Title: MGAL_10B008791 (Heterogeneous nuclear ribonucleoprotein K), Mytilus galloprovincialis

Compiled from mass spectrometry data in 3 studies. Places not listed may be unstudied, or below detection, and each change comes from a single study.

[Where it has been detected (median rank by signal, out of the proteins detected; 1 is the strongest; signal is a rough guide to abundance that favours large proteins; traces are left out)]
- gill  #180 of 3600 (1 study)
- hemocytes  #340 of 1100 (1 study)
- oocytes  #780 of 2700 (1 study)